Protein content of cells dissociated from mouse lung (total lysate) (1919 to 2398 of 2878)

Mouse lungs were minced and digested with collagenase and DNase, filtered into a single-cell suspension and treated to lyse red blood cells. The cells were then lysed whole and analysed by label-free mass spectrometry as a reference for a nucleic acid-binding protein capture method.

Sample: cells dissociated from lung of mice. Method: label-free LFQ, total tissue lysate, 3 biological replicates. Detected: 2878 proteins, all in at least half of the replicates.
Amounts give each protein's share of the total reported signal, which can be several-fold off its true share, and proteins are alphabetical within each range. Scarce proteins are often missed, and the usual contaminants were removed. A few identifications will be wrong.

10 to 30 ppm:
- Aacs
- Abcb10
- Abcb1a
- Abcd3
- Abcg1
- Abhd10
- Abhd5
- Abr
- Abraxas2
- Acat2
- Acp1
- Acp2
- Acsl4
- Actr1b
- Acyp1
- Adgrl2
- Adhfe1
- Adipoq
- Ado
- Adprs
- Afdn
- Ago2
- Agr2
- Aimp2
- Aip
- Akap12
- Akt1
- Aldh16a1
- Aldh1a7
- Alg14
- Alg5
- Amdhd2
- Ampd2
- Ankrd13a
- Ap2a1
- Arap1
- Arf4
- Arhgef6
- Arid1a
- Arrb1
- Atad2
- Atad3a
- Atg7
- Atp6ap1
- Atp6v0a1
- Atpaf1
- Atxn10
- Atxn2l
- B4galnt1
- Bax
- Baz2a
- Bckdhb
- Bcs1l
- Bles03
- Bpifa1
- Brk1
- Brox
- Btf3
- C2cd2l
- Cask
- Casp3
- Cavin3
- Cbfb
- Cbl
- Cbr3
- Cc2d1b
- Ccdc22
- Ccdc90b
- Cd177
- Cd22
- Cd2ap
- Cd68
- Cdc37
- Cdk13
- Cdkn1b
- Cert1
- Ces2c
- Cfl2
- Chmp2a
- Chordc1
- Clcc1
- Clec2d
- Clec7a
- Clip1
- Cln5
- Clptm1
- Cltb
- Cmbl
- Cmtr1
- Cnn3
- Colgalt1
- Commd3
- Commd9
- Cops3
- Cops5
- Coq10b
- Cox7a2l
- Cpm
- Creld1
- Crk
- Csnk1a1
- Csnk2b
- Cspg4
- Ctps2
- Ctr9
- Ctse
- Cul4b
- Cyfip2
- Cyp4f3
- Czib
- Dcaf8
- Dctn4
- Dcxr
- Ddx19a
- Ddx42
- Degs1
- Des
- Dhfr
- Dhrs11
- Dimt1
- Dnajc7
- Dock8
- Dok3
- Dpm3
- Dync1li1
- Ear2
- Ears2
- Echdc1
- Echdc2
- Echdc3
- Egfr
- Eif3e
- Eif3k
- Eif3l
- Elane
- Elapor1
- Emc8
- Endog
- Enpp5
- Eogt
- Epb41l1
- Epb41l5
- Epn1
- Eps15
- Eps15l1
- Erbin
- Ergic2
- Etf1
- Eva1b
- Ewsr1
- Exog
- Fabp3
- FAM120A
- Farp1
- Fbln5
- Fdps
- Fgr
- Fhod1
- Fkbp5
- Fkbp9
- Flrt3
- Fnta
- FRRS1
- Fxr1
- G3bp2
- G6pc3
- Gadd45gip1
- Galc
- Galm
- Gdpd1
- Gfm2
- Gla
- Glrx3
- Gltp
- Gmfb
- Gmppa
- Gmpr
- Gmps
- Gnao1
- Golga5
- Gosr1
- Gpd1
- Gpd1l
- Gps1
- Gpsm3
- Grap2
- Grk2
- Gstt1
- Gstt2
- Hdac1
- Hip1
- Hnrnpll
- Hscb
- Hspa2
- Hsph1
- Htatip2
- Icmt
- Ifi35
- Igf1r
- Ighg2b
- Igkc
- Il18
- Ilf2
- Ilf3
- Ilvbl
- Impdh2
- Inpp1
- Inpp5d
- Inpp5k
- Insr
- Ist1
- Itpa
- Jak1
- Kars1
- Kcnab2
- Kit
- Kpna4
- Kras
- Ktn1
- Lars2
- Lgals9
- Limch1
- Lman2l
- Lnpk
- Lrrc57
- Lsm6
- Lum
- Lyplal1
- Lzic
- Magoh/Magohb
- Magt1
- Maip1
- Man2a1
- Map2k2
- Map2k4
- Map4
- Marchf5
- Mboat7
- Mcee
- Mcm4
- Mcm5
- Mdp1
- Memo1
- Mfn2
- Mgll
- Mia2
- Mia3
- Mmaa
- Mmp9
- Mob4
- Mpi
- Mpo
- Mrc2
- Mrpl11
- Mrpl15
- Mrpl18
- Mrpl19
- Mrpl2
- Mrpl21
- Mrpl27
- Mrpl28
- Mrpl3
- Mrpl38
- Mrpl40
- Mrpl44
- Mrpl46
- Mrpl47
- Mrpl50
- Mrpl53
- Mrpl58
- Mrpl9
- Mrps15
- Mrps18a
- Mrps18b
- Mrps21
- Mrps30
- Mrps31
- Mrps35
- Mtif2
- Mycbp
- Myh10
- Myo1f
- Nasp
- Ndufaf1
- Ndufv3
- Nebl
- Nek7
- Nhlrc3
- Nid1
- Nmi
- Nmral1
- Nmt1
- Nono
- Npepl1
- Npm1
- Nsun2
- Nudt2
- Nudt3
- Nudt9
- Ocln
- Opa3
- Os9
- Osbpl8
- Oxsr1
- P06330 Ig heavy chain V region AC38 205.12
- Pabpn1
- Paics
- Pald1
- Pam16
- Pbdc1
- Pdap1
- Pdcl3
- Pfdn1
- Pfdn2
- Pfdn6
- Pfkm
- Pgam5
- Pik3ap1
- Pik3r1
- Pin1
- Pklr
- Pkn1
- Pla2g4a
- Plekho2
- Plod3
- Pls3
- Plscr2
- Plxdc2
- Plxna4
- Pofut2
- Polr2b
- Ppl
- Ppm1g
- Ppme1
- Ppp1r11
- Ppp1r12a
- Ppp1r2
- Ppp3ca
- Ppp3r1
- Preb
- Prkaca
- Prkcq
- Prorsd1
- Prrc1
- Prune1
- Psmb9
- Psme3
- Psmf1
- Ptk2b
- Ptp4a2
- Ptprcap
- Pts
- Purb
- Pycr3
- Pzp
- Q91V76 Ester hydrolase C11orf54 homolog
- Qars1
- Qki
- Qrsl1
- Rab13
- Rab32
- Rab35
- Rab3d
- Rangap1
- Rassf2
- Rbbp4
- Rbbp9
- Rbmx
- Rcsd1
- Rheb
- Rhot2
- Rnf114
- Rock1
- Rpl36a
- Rpl39
- Rps6ka1
- Rraga/Rragb
- Rtn4ip1
- RTRAF
- S100a4
- Sar1b
- Sbds
- Sccpdh
- Scpep1
- Sec11c
- Sec62
- Sec63
- Sel1l
- Serpinc1
- Serpine2
- Sfpq
- Sh3bgrl2
- Sh3gl1
- Siae
- Siglec5
- Sin3a
- Sirt5
- Slc25a22
- Slc25a25
- Slc25a32
- Slc39a4
- Slc39a7
- Slc43a1
- Slc6a4
- Slmap
- Smap1
- Smap2
- Smim1
- Snrpd1
- Snrpd2
- Sntb1
- Snx27
- Snx4
- Soat1
- Sod3
- Spock2
- Sptb
- Sptlc2
- Srp68
- Ssbp1
- Stat6
- Stk38
- Strn3
- Stx11
- Stx3
- Stx8
- Stxbp1
- Supt5h
- Svil
- Svip
- Syngr2
- Sytl4
- Tacc1
- Tapbpl
- Tbcb
- Tbl2
- Them6
- Thnsl1
- Thop1
- Thumpd1
- Tial1
- Timm10b
- Timm17b
- Timm8b
- Tk2
- Tmbim6
- Tmcc2
- Tmlhe
- Tomm20
- Tomm22
- Tor1b
- Tprg1l
- Trappc3
- Ttc38
- Tubb6
- Ubap2l
- Ube2h
- Ube2m
- Ube2v2
- Ubqln4
- Ubxn4
- Uchl5
- Ufsp2
- Unc119
- Unc119b
- Urod
- Usp4
- Usp7
- Vma22
- Vps45
- Vta1
- Was
- Wasf2
- Wdr44
- Wls
- Xdh
- Xpo1
- Yipf6
- Yme1l1
- Zc3hav1